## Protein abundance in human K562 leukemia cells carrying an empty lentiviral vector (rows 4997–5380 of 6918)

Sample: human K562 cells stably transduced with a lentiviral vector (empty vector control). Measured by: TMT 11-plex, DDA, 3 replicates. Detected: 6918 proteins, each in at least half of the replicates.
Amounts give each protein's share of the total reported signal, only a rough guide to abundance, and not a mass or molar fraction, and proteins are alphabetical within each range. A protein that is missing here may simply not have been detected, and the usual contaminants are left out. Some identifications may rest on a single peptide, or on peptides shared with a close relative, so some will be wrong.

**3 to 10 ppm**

| Gene name | Name |
| --- | --- |
| A1BG | Alpha-1B-glycoprotein |
| ABCD1 | ATP-binding cassette sub-family D member 1 |
| ABL2 | Tyrosine-protein kinase ABL2 |
| ACAD10 | Acyl-CoA dehydrogenase family member 10 |
| ACVR1 | Activin receptor type-1 |
| ADA | Adenosine deaminase |
| AGAP3 | Arf-GAP with GTPase, ANK repeat and PH domain-containing protein 3 |
| AGO3 | Protein argonaute-3 |
| AIF1 | Allograft inflammatory factor 1 |
| ALG9 | Alpha-1,2-mannosyltransferase ALG9 |
| ALKBH1 | Nucleic acid dioxygenase ALKBH1 |
| ANAPC15 | Anaphase-promoting complex subunit 15 |
| ARFRP1 | ADP-ribosylation factor-related protein 1 |
| ARHGAP45 | Rho GTPase-activating protein 45 |
| ARHGEF12 | Rho guanine nucleotide exchange factor 12 |
| ARID4A | AT-rich interactive domain-containing protein 4A |
| ARRDC1 | Arrestin domain-containing protein 1 |
| ARVCF | Splicing regulator ARVCF |
| ASAP1 | Arf-GAP with SH3 domain, ANK repeat and PH domain-containing protein 1 |
| ASPM | Abnormal spindle-like microcephaly-associated protein |
| ASS1 | Argininosuccinate synthase |
| ATF6B | Cyclic AMP-dependent transcription factor ATF-6 beta |
| ATG2A | Autophagy-related protein 2 homolog A |
| ATRAID | All-trans retinoic acid-induced differentiation factor |
| ATXN3 | Ataxin-3 |
| B3GLCT | Beta-1,3-glucosyltransferase |
| BACH1 | Transcription regulator protein BACH1 |
| BAG4 | BAG family molecular chaperone regulator 4 |
| BAG5 | BAG family molecular chaperone regulator 5 |
| BANP | Protein BANP |
| BARD1 | BRCA1-associated RING domain protein 1 |
| BDH2 | Dehydrogenase/reductase SDR family member 6 |
| BEND3 | BEN domain-containing protein 3 |
| BPNT2 | Golgi-resident adenosine 3',5'-bisphosphate 3'-phosphatase |
| C2orf76 | UPF0538 protein C2orf76 |
| C5orf24 | UPF0461 protein C5orf24 |
| C8orf76 | Uncharacterized protein C8orf76 |
| CA13 | Carbonic anhydrase 13 |
| CD36 | Platelet glycoprotein 4 |
| CDC26 | Anaphase-promoting complex subunit CDC26 |
| CDC6 | Cell division control protein 6 homolog |
| CDCA3 | Cell division cycle-associated protein 3 |
| CDIPT | CDP-diacylglycerol--inositol 3-phosphatidyltransferase |
| CDK16 | Cyclin-dependent kinase 16 |
| CDKN2C | Cyclin-dependent kinase 4 inhibitor C |
| CDS2 | Phosphatidate cytidylyltransferase 2 |
| CDYL | Chromodomain Y-like protein |
| CENPX | Centromere protein X |
| CEP57 | Centrosomal protein of 57 kDa |
| CERS5 | Ceramide synthase 5 |
| CFL2 | Cofilin-2 |
| CHDH | Choline dehydrogenase, mitochondrial |
| CHPF2 | Chondroitin sulfate glucuronyltransferase |
| CKMT1A | Creatine kinase U-type, mitochondrial |
| CLDND1 | Claudin domain-containing protein 1 |
| CLN6 | Ceroid-lipofuscinosis neuronal protein 6 |
| CMC2 | COX assembly mitochondrial protein 2 homolog |
| CNOT7 | CCR4-NOT transcription complex subunit 7 |
| COMMD8 | COMM domain-containing protein 8 |
| COPRS | Coordinator of PRMT5 and differentiation stimulator |
| COQ5 | 2-methoxy-6-polyprenyl-1,4-benzoquinol methylase, mitochondrial |
| COQ6 | Ubiquinone biosynthesis monooxygenase COQ6, mitochondrial |
| COQ8B | Atypical kinase COQ8B, mitochondrial |
| COX6A1 | Cytochrome c oxidase subunit 6A1, mitochondrial |
| CPTP | Ceramide-1-phosphate transfer protein |
| CUL7 | Cullin-7 |
| CYB5R2 | NADH-cytochrome b5 reductase 2 |
| DAB2 | Disabled homolog 2 |
| DAG1 | Dystroglycan 1 |
| DAGLB | Diacylglycerol lipase-beta |
| DDB2 | DNA damage-binding protein 2 |
| DERPC | Decreased expression in renal and prostate cancer protein |
| DHRS7B | Dehydrogenase/reductase SDR family member 7B |
| DMD | Dystrophin |
| DNAJC13 | DnaJ homolog subfamily C member 13 |
| DNTTIP1 | Deoxynucleotidyltransferase terminal-interacting protein 1 |
| DOK1 | Docking protein 1 |
| DPY30 | Protein dpy-30 homolog |
| DPYSL2 | Dihydropyrimidinase-related protein 2 |
| DUSP9 | Dual specificity protein phosphatase 9 |
| E4F1 | Transcription factor E4F1 |
| EEF1AKMT4 | EEF1A lysine methyltransferase 4 |
| EHBP1 | EH domain-binding protein 1 |
| EIF1B | Eukaryotic translation initiation factor 1b |
| ELF1 | ETS-related transcription factor Elf-1 |
| ELL | RNA polymerase II elongation factor ELL |
| EPC2 | Enhancer of polycomb homolog 2 |
| ERMAP | Erythroid membrane-associated protein |
| ESPL1 | Separin |
| ETNK1 | Ethanolamine kinase 1 |
| FAM118A | Protein FAM118A |
| FAT1 | Protocadherin Fat 1 |
| FBH1 | F-box DNA helicase 1 |
| FBXO22 | F-box only protein 22 |
| FBXO28 | F-box only protein 28 |
| FER | Tyrosine-protein kinase Fer |
| FGFR1OP2 | FGFR1 oncogene partner 2 |
| FIZ1 | Flt3-interacting zinc finger protein 1 |
| FKBPL | FK506-binding protein-like |
| FNBP1L | Formin-binding protein 1-like |
| FOXP1 | Forkhead box protein P1 |
| FPGT | Fucose-1-phosphate guanylyltransferase |
| FTO | Alpha-ketoglutarate-dependent dioxygenase FTO |
| GABPB1 | GA-binding protein subunit beta-1 |
| GALNS | N-acetylgalactosamine-6-sulfatase |
| GATD1 | Glutamine amidotransferase-like class 1 domain-containing protein 1 |
| GEMIN2 | Gem-associated protein 2 |
| GGNBP2 | Gametogenetin-binding protein 2 |
| GLRX | Glutaredoxin-1 |
| GLTP | Glycolipid transfer protein |
| GMEB1 | Glucocorticoid modulatory element-binding protein 1 |
| GMFB | Glia maturation factor beta |
| GPRIN1 | G protein-regulated inducer of neurite outgrowth 1 |
| GRAMD4 | GRAM domain-containing protein 4 |
| GRAP2 | GRB2-related adapter protein 2 |
| GSTT1 | Glutathione S-transferase theta-1 |
| GTF3A | Transcription factor IIIA |
| GTPBP6 | Putative GTP-binding protein 6 |
| HARS2 | Histidine--tRNA ligase, mitochondrial |
| HDAC3 | Histone deacetylase 3 |
| HDHD3 | Haloacid dehalogenase-like hydrolase domain-containing protein 3 |
| HEATR5A | HEAT repeat-containing protein 5A |
| HEBP1 | Heme-binding protein 1 |
| HECTD4 | Probable E3 ubiquitin-protein ligase HECTD4 |
| HHEX | Hematopoietically-expressed homeobox protein HHEX |
| HOMER1 | Homer protein homolog 1 |
| HSD17B7 | 3-keto-steroid reductase/17-beta-hydroxysteroid dehydrogenase 7 |
| HYCC1 | Hyccin |
| IBTK | Inhibitor of Bruton tyrosine kinase |
| ICE2 | Little elongation complex subunit 2 |
| IFT80 | Intraflagellar transport protein 80 homolog |
| IL27RA | Interleukin-27 receptor subunit alpha |
| INPP5B | Type II inositol 1,4,5-trisphosphate 5-phosphatase |
| INTS2 | Integrator complex subunit 2 |
| IPO13 | Importin-13 |
| IRAK4 | Interleukin-1 receptor-associated kinase 4 |
| ISCA1 | Iron-sulfur cluster assembly 1 homolog, mitochondrial |
| ISCA2 | Iron-sulfur cluster assembly 2 homolog, mitochondrial |
| ITGAV | Integrin alpha-V |
| ITPKA | Inositol-trisphosphate 3-kinase A |
| ITPR3 | Inositol 1,4,5-trisphosphate-gated calcium channel ITPR3 |
| IVNS1ABP | Influenza virus NS1A-binding protein |
| KAT2B | Histone acetyltransferase KAT2B |
| KCNAB2 | Voltage-gated potassium channel subunit beta-2 |
| KCTD20 | BTB/POZ domain-containing protein KCTD20 |
| KCTD9 | BTB/POZ domain-containing protein KCTD9 |
| KDM5A | Lysine-specific demethylase 5A |
| KIAA0513 | Uncharacterized protein KIAA0513 |
| KIAA1586 | E3 SUMO-protein ligase KIAA1586 |
| KIF13A | Kinesin-like protein KIF13A |
| KIF3B | Kinesin-like protein KIF3B |
| KIFC3 | Kinesin-like protein KIFC3 |
| KLF1 | Krueppel-like factor 1 |
| KLHL7 | Kelch-like protein 7 |
| L3MBTL2 | Lethal(3)malignant brain tumor-like protein 2 |
| LAMB1 | Laminin subunit beta-1 |
| LCMT2 | tRNA wybutosine-synthesizing protein 4 |
| LDLRAP1 | Low density lipoprotein receptor adapter protein 1 |
| LENG1 | Leukocyte receptor cluster member 1 |
| LEPR | Leptin receptor |
| LIN54 | Protein lin-54 homolog |
| LRRC14 | Leucine-rich repeat-containing protein 14 |
| LRRC8D | Volume-regulated anion channel subunit LRRC8D |
| LYSMD1 | LysM and putative peptidoglycan-binding domain-containing protein 1 |
| MACC1 | Metastasis-associated in colon cancer protein 1 |
| MAGEA3 | Melanoma-associated antigen 3 |
| MANBA | Beta-mannosidase |
| MAPDA | N6-Methyl-AMP deaminase |
| MARF1 | Meiosis regulator and mRNA stability factor 1 |
| MBOAT1 | Membrane-bound glycerophospholipid O-acyltransferase 1 |
| MCEE | Methylmalonyl-CoA epimerase, mitochondrial |
| MCUB | Calcium uniporter regulatory subunit MCUb, mitochondrial |
| MEA1 | Male-enhanced antigen 1 |
| MEAK7 | MTOR-associated protein MEAK7 |
| MED19 | Mediator of RNA polymerase II transcription subunit 19 |
| MED25 | Mediator of RNA polymerase II transcription subunit 25 |
| MED26 | Mediator of RNA polymerase II transcription subunit 26 |
| METTL1 | tRNA (guanine-N(7)-)-methyltransferase |
| METTL26 | Methyltransferase-like 26 |
| MICU2 | Calcium uptake protein 2, mitochondrial |
| MIF4GD | MIF4G domain-containing protein |
| MLKL | Mixed lineage kinase domain-like protein |
| MMGT1 | ER membrane protein complex subunit 5 |
| MND1 | Meiotic nuclear division protein 1 homolog |
| MPRIP | Myosin phosphatase Rho-interacting protein |
| MSL2 | E3 ubiquitin-protein ligase MSL2 |
| MTA3 | Metastasis-associated protein MTA3 |
| MTFR1 | Mitochondrial fission regulator 1 |
| MTMR2 | Phosphatidylinositol-3,5-bisphosphate 3-phosphatase MTMR2 |
| NAF1 | H/ACA ribonucleoprotein complex non-core subunit NAF1 |
| NAGA | Alpha-N-acetylgalactosaminidase |
| NAGLU | Alpha-N-acetylglucosaminidase |
| NCOA3 | Nuclear receptor coactivator 3 |
| NCOA6 | Nuclear receptor coactivator 6 |
| NCOA7 | Nuclear receptor coactivator 7 |
| NDUFB6 | NADH dehydrogenase [ubiquinone] 1 beta subcomplex subunit 6 |
| NDUFC2 | NADH dehydrogenase [ubiquinone] 1 subunit C2 |
| NECAP1 | Adaptin ear-binding coat-associated protein 1 |
| NEDD1 | Protein NEDD1 |
| NEK7 | Serine/threonine-protein kinase Nek7 |
| NEPRO | Nucleolus and neural progenitor protein |
| NFIC | Nuclear factor 1 C-type |
| NFKB2 | Nuclear factor NF-kappa-B p100 subunit |
| NFRKB | Nuclear factor related to kappa-B-binding protein |
| NFX1 | Transcriptional repressor NF-X1 |
| NOCT | Nocturnin |
| NOTCH1 | Neurogenic locus notch homolog protein 1 |
| NPTN | Neuroplastin |
| NR2C2 | Nuclear receptor subfamily 2 group C member 2 |
| NR3C1 | Glucocorticoid receptor |
| NSMAF | Protein FAN |
| NUDT16 | U8 snoRNA-decapping enzyme |
| NXT1 | NTF2-related export protein 1 |
| ODC1 | Ornithine decarboxylase |
| OSBPL2 | Oxysterol-binding protein-related protein 2 |
| OTUD7B | OTU domain-containing protein 7B |
| PAN2 | PAN2-PAN3 deadenylation complex catalytic subunit PAN2 |
| PAN3 | PAN2-PAN3 deadenylation complex subunit PAN3 |
| PANX1 | Pannexin-1 |
| PAPOLG | Poly(A) polymerase gamma |
| PARD6B | Partitioning defective 6 homolog beta |
| PASK | PAS domain-containing serine/threonine-protein kinase |
| PBXIP1 | Pre-B-cell leukemia transcription factor-interacting protein 1 |
| PDZD11 | PDZ domain-containing protein 11 |
| PDZD8 | PDZ domain-containing protein 8 |
| PEX16 | Peroxisomal membrane protein PEX16 |
| PEX7 | Peroxisomal targeting signal 2 receptor |
| PHF14 | PHD finger protein 14 |
| PHF2 | Lysine-specific demethylase PHF2 |
| PIK3R1 | Phosphatidylinositol 3-kinase regulatory subunit alpha |
| PLBD1 | Phospholipase B-like 1 |
| PLCL1 | Inactive phospholipase C-like protein 1 |
| PLD6 | Mitochondrial cardiolipin hydrolase |
| PLEKHA8 | Pleckstrin homology domain-containing family A member 8 |
| POLG | DNA polymerase subunit gamma-1 |
| POLR3F | DNA-directed RNA polymerase III subunit RPC6 |
| POP7 | Ribonuclease P protein subunit p20 |
| PPCS | Phosphopantothenate--cysteine ligase |
| PPIP5K1 | Inositol hexakisphosphate and diphosphoinositol-pentakisphosphate kinase 1 |
| PRDM2 | PR domain zinc finger protein 2 |
| PRKACB | cAMP-dependent protein kinase catalytic subunit beta |
| PRKAR1B | cAMP-dependent protein kinase type I-beta regulatory subunit |
| PRPF18 | Pre-mRNA-splicing factor 18 |
| PRXL2B | Prostamide/prostaglandin F synthase |
| PSD4 | PH and SEC7 domain-containing protein 4 |
| PTGR3 | Prostaglandin reductase 3 |
| PTPN6 | Tyrosine-protein phosphatase non-receptor type 6 |
| QRSL1 | Glutamyl-tRNA(Gln) amidotransferase subunit A, mitochondrial |
| QSER1 | Glutamine and serine-rich protein 1 |
| RAB12 | Ras-related protein Rab-12 |
| RAD51C | DNA repair protein RAD51 homolog 3 |
| RALGAPA1 | Ral GTPase-activating protein subunit alpha-1 |
| RBSN | Rabenosyn-5 |
| RDH10 | Retinol dehydrogenase 10 |
| REXO1 | RNA exonuclease 1 homolog |
| RFWD3 | E3 ubiquitin-protein ligase RFWD3 |
| RHOBTB3 | Rho-related BTB domain-containing protein 3 |
| RIPOR1 | Rho family-interacting cell polarization regulator 1 |
| RLIG1 | RNA ligase 1 |
| RMI1 | RecQ-mediated genome instability protein 1 |
| RNF121 | E3 ubiquitin ligase RNF121 |
| RNF13 | E3 ubiquitin-protein ligase RNF13 |
| RNF14 | E3 ubiquitin-protein ligase RNF14 |
| RNF167 | E3 ubiquitin-protein ligase RNF167 |
| RNF168 | E3 ubiquitin-protein ligase RNF168 |
| RNF31 | E3 ubiquitin-protein ligase RNF31 |
| RP2 | Protein XRP2 |
| RPAIN | RPA-interacting protein |
| RRAS | Ras-related protein R-Ras |
| RRN3 | RNA polymerase I-specific transcription initiation factor RRN3 |
| RSBN1 | Lysine-specific demethylase 9 |
| RSL24D1 | Probable ribosome biogenesis protein RLP24 |
| SACS | Sacsin |
| SAGE1 | Sarcoma antigen 1 |
| SAMD4B | Protein Smaug homolog 2 |
| SAMD9 | Sterile alpha motif domain-containing protein 9 |
| SARG | Specifically androgen-regulated gene protein |
| SCAP | Sterol regulatory element-binding protein cleavage-activating protein |
| SCARB2 | Lysosome membrane protein 2 |
| SELENOF | Selenoprotein F |
| SELENOO | Protein adenylyltransferase SelO, mitochondrial |
| SELENOS | Selenoprotein S |
| SENP7 | Sentrin-specific protease 7 |
| SENP8 | Sentrin-specific protease 8 |
| SERINC1 | Serine incorporator 1 |
| SETMAR | Histone-lysine N-methyltransferase SETMAR |
| SFT2D2 | Vesicle transport protein SFT2B |
| SFT2D3 | Vesicle transport protein SFT2C |
| SGO2 | Shugoshin 2 |
| SIAE | Sialate O-acetylesterase |
| SIKE1 | Suppressor of IKBKE 1 |
| SIRT6 | NAD-dependent protein deacylase sirtuin-6 |
| SKAP2 | Src kinase-associated phosphoprotein 2 |
| SKI | Ski oncogene |
| SLC35E1 | Solute carrier family 35 member E1 |
| SLC44A2 | Choline transporter-like protein 2 |
| SLC5A6 | Sodium-dependent multivitamin transporter |
| SMAD5 | Mothers against decapentaplegic homolog 5 |
| SMARCAL1 | SWI/SNF-related matrix-associated actin-dependent regulator of chromatin subfamily A-like protein 1 |
| SMIM20 | Small integral membrane protein 20 |
| SNRNP48 | U11/U12 small nuclear ribonucleoprotein 48 kDa protein |
| SNTA1 | Alpha-1-syntrophin |
| SPA17 | Sperm surface protein Sp17 |
| SPDL1 | Protein Spindly |
| SPECC1L | Cytospin-A |
| ST7 | Suppressor of tumorigenicity 7 protein |
| STARD7 | StAR-related lipid transfer protein 7, mitochondrial |
| STMN3 | Stathmin-3 |
| SULT1A3 | Sulfotransferase 1A3 |
| SUPT7L | STAGA complex 65 subunit gamma |
| SUV39H1 | Histone-lysine N-methyltransferase SUV39H1 |
| SYNJ2 | Synaptojanin-2 |
| TADA1 | Transcriptional adapter 1 |
| TBC1D20 | TBC1 domain family member 20 |
| TBC1D2B | TBC1 domain family member 2B |
| TBC1D7 | TBC1 domain family member 7 |
| TBL1X | F-box-like/WD repeat-containing protein TBL1X |
| TCF20 | Transcription factor 20 |
| TEAD1 | Transcriptional enhancer factor TEF-1 |
| THAP11 | THAP domain-containing protein 11 |
| THEMIS2 | Protein THEMIS2 |
| TIMM9 | Mitochondrial import inner membrane translocase subunit Tim9 |
| TJAP1 | Tight junction-associated protein 1 |
| TMC6 | Transmembrane channel-like protein 6 |
| TMEM147 | BOS complex subunit TMEM147 |
| TMEM161A | Transmembrane protein 161A |
| TMEM59 | Transmembrane protein 59 |
| TMEM65 | Transmembrane protein 65 |
| TMPPE | Transmembrane protein with metallophosphoesterase domain |
| TMX4 | Thioredoxin-related transmembrane protein 4 |
| TOMM40L | Mitochondrial import receptor subunit TOM40B |
| TOP1MT | DNA topoisomerase I, mitochondrial |
| TOP3A | DNA topoisomerase 3-alpha |
| TPRN | Taperin |
| TRABD | TraB domain-containing protein |
| TRANK1 | TPR and ankyrin repeat-containing protein 1 |
| TRAPPC10 | Trafficking protein particle complex subunit 10 |
| TRAPPC2 | Trafficking protein particle complex subunit 2 |
| TRIQK | Triple QxxK/R motif-containing protein |
| TRMT12 | tRNA wybutosine-synthesizing protein 2 homolog |
| TRMU | Mitochondrial tRNA-specific 2-thiouridylase 1 |
| TRPC4AP | Short transient receptor potential channel 4-associated protein |
| TRUB2 | Pseudouridylate synthase TRUB2, mitochondrial |
| TSC22D2 | TSC22 domain family protein 2 |
| TSEN15 | tRNA-splicing endonuclease subunit Sen15 |
| TTC17 | Tetratricopeptide repeat protein 17 |
| TTC19 | Tetratricopeptide repeat protein 19, mitochondrial |
| TTC33 | Tetratricopeptide repeat protein 33 |
| TTF1 | Transcription termination factor 1 |
| TUBGCP5 | Gamma-tubulin complex component 5 |
| TWNK | Twinkle mtDNA helicase |
| UBAP1 | Ubiquitin-associated protein 1 |
| UBE2F | NEDD8-conjugating enzyme UBE2F |
| UCKL1 | Uridine-cytidine kinase-like 1 |
| UHRF2 | E3 ubiquitin-protein ligase UHRF2 |
| USP1 | Ubiquitin carboxyl-terminal hydrolase 1 |
| USP32 | Ubiquitin carboxyl-terminal hydrolase 32 |
| VPS13A | Intermembrane lipid transfer protein VPS13A |
| VPS28 | Vacuolar protein sorting-associated protein 28 homolog |
| WAS | Actin nucleation-promoting factor WAS |
| WASHC2C | WASH complex subunit 2C |
| WASHC3 | WASH complex subunit 3 |
| WDCP | WD repeat and coiled-coil-containing protein |
| WDR59 | GATOR2 complex protein WDR59 |
| WDR83 | WD repeat domain-containing protein 83 |
| WDR91 | WD repeat-containing protein 91 |
| WIPF1 | WAS/WASL-interacting protein family member 1 |
| WIPI2 | WD repeat domain phosphoinositide-interacting protein 2 |
| WWOX | WW domain-containing oxidoreductase |
| WWP2 | NEDD4-like E3 ubiquitin-protein ligase WWP2 |
| YEATS2 | YEATS domain-containing protein 2 |
| YIF1A | Protein YIF1A |
| YJU2 | Splicing factor YJU2 |
| ZBTB7A | Zinc finger and BTB domain-containing protein 7A |
| ZCCHC9 | Zinc finger CCHC domain-containing protein 9 |
| ZFP91 | E3 ubiquitin-protein ligase ZFP91 |
| ZMIZ1 | Zinc finger MIZ domain-containing protein 1 |
| ZMYM2 | Zinc finger MYM-type protein 2 |
| ZNF277 | Zinc finger protein 277 |
| ZNF280A | Zinc finger protein 280A |
| ZNF526 | Zinc finger protein 526 |
| ZNF592 | Zinc finger protein 592 |
| ZNF93 | Zinc finger protein 93 |
| ZSWIM8 | Zinc finger SWIM domain-containing protein 8 |